**Active-site probe capture of deubiquitinases from human SH-SY5Y neuroblastoma cell lysates**

Lysates of the human neuroblastoma line SH-SY5Y were pre-incubated with DMSO vehicle and then with HA-Ub-PA. This activity-based probe is ubiquitin with a propargylamine warhead, and it forms a covalent bond with the catalytic cysteine of active deubiquitinating enzymes. Probe-bound proteins were pulled down with anti-HA beads and compared with pull-downs from lysate that received no probe, which shows what the beads bind non-specifically.

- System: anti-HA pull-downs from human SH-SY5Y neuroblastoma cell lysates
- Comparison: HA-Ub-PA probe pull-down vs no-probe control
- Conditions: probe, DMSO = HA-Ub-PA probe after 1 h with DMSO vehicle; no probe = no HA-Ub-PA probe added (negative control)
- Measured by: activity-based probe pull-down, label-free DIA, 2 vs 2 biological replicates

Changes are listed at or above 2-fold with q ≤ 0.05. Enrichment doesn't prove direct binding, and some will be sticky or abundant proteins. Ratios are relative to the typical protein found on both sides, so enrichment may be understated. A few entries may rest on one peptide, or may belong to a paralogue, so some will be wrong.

Of 2018 proteins tested, 74 were enriched.

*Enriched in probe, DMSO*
- USP5 [P45974] [270x, 2/2 agree]
- USP7 [Q93009] [250x, 2/2 agree]
- USP13/USP5 [Q92995] [230x, 2/2 agree]
- USP14 [P54578] [220x, 2/2 agree]
- UCHL3 [P15374] [190x, 2/2 agree]
- USP47 [Q96K76] [190x, 2/2 agree]
- USP9X [Q93008] [150x, 2/2 agree]
- USP4 [Q13107] [150x, 2/2 agree]
- USP11/USP4/USP15 [P51784] [140x, 2/2 agree]
- UCHL5 [Q9Y5K5] [120x, 2/2 agree]
- USP15 [Q9Y4E8] [65x, 2/2 agree]
- OTUB1 [Q96FW1] [54x, 2/2 agree]
- USP27X/USP22 [A6NNY8] [50x, 2/2 agree]
- UCHL1 [P09936] [31x, 2/2 agree]
- USP24 [Q9UPU5] [29x, 2/2 agree]
- USP10 [Q14694] [27x, 2/2 agree]
- USP32 [Q8NFA0] [16x, 2/2 agree]
- ITCH [Q96J02] [7x, 2/2 agree]
- USP42 [Q9H9J4] [5.3x, 2/2 agree]
- HUWE1 [Q7Z6Z7] [5.2x, 2/2 agree]
- UBE3C [Q15386] [4.8x, 2/2 agree]
- RAB38/RAB32/RAB29 [P57729] [4.8x, 2/2 agree]
- TRIM2 [Q9C040] [4.1x, 2/2 agree]
- MRPL24 [Q96A35] [3.8x, 2/2 agree]
- WDR37 [Q9Y2I8] [3.3x, 2/2 agree]
- TMEM70 [Q9BUB7] [3.2x, 2/2 agree]
- ATXN7L3B [Q96GX2] [3.1x, 2/2 agree]
- RBBP9 [O75884] [3.1x, 2/2 agree]
- ARL8A [Q96BM9] [3x, 2/2 agree]
- DDB2 [Q92466] [3x, 2/2 agree]
- UGDH [O60701] [2.8x, 2/2 agree]
- NDUFS7 [O75251] [2.6x, 2/2 agree]
- RAD50 [Q92878] [2.6x, 2/2 agree]
- FOXRED1 [Q96CU9] [2.6x, 2/2 agree]
- USP33 [Q8TEY7] [2.6x, 2/2 agree]
- LIMA1 [Q9UHB6] [2.6x, 2/2 agree]
- NEFL [P07196] [2.5x, 2/2 agree]
- TWF2 [Q6IBS0] [2.5x, 2/2 agree]
- FBXW9 [Q5XUX1] [2.4x, 2/2 agree]
- WRNIP1 [Q96S55] [2.4x, 2/2 agree]
- ACSL3 [O95573] [2.3x, 2/2 agree]
- SARS2 [Q9NP81] [2.3x, 2/2 agree]
- FLOT2 [Q14254] [2.3x, 2/2 agree]
- SLC16A1 [P53985] [2.3x, 2/2 agree]
- OSTC [Q9NRP0] [2.3x, 2/2 agree]
- EFL1 [Q7Z2Z2] [2.2x, 2/2 agree]
- P0DOX3, Immunoglobulin delta heavy chain [2.2x, 2/2 agree]
- SH3PXD2B [A1X283] [2.2x, 2/2 agree]
- HSPA9/HSPA8/HSPA2 [P38646] [2.2x, 2/2 agree]
- CCDC25 [Q86WR0] [2.2x, 2/2 agree]
- CACYBP [Q9HB71] [2.2x, 2/2 agree]
- FLOT1 [O75955] [2.2x, 2/2 agree]
- CASP3 [P42574] [2.1x, 2/2 agree]
- RAB32 [Q13637] [2.1x, 2/2 agree]
- EIF2AK2 [P19525] [2.1x, 2/2 agree]
- CDIPT [O14735] [2x, 2/2 agree]
- KLHL13/KLHL9 [Q9P2N7] [2x, 2/2 agree]

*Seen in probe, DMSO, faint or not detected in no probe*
- USP16 [Q9Y5T5] [2/2 replicates]
- USP28 [Q96RU2] [2/2 replicates]
- USP38 [Q8NB14] [2/2 replicates]
- BAP1 [Q92560] [2/2 replicates]
- OTUD6B [Q8N6M0] [2/2 replicates]
- OTUB2 [Q96DC9] [2/2 replicates]
- USP12 [O75317] [2/2 replicates]
- USP20 [Q9Y2K6] [2/2 replicates]
- OTUD4 [Q01804] [2/2 replicates]
- USP31 [Q70CQ4] [2/2 replicates]
- USP36 [Q9P275] [2/2 replicates]
- TGS1 [Q96RS0] [2/2 replicates]
- OTUD1 [Q5VV17] [2/2 replicates]
- USP48 [Q86UV5] [2/2 replicates]
- BPNT2 [Q9NX62] [2/2 replicates]
- ZRANB1 [Q9UGI0] [2/2 replicates]
- USP3 [Q9Y6I4] [2/2 replicates]

Nearly all strongly enriched proteins are cysteine deubiquitinases from the USP, UCH and OTU families, as expected for a probe that traps catalytically active enzymes. The HECT-type E3 ligases HUWE1, ITCH and UBE3C also carry a catalytic cysteine that accepts ubiquitin, which explains their capture. Enrichment reflects active enzyme reacting with the probe rather than total protein abundance.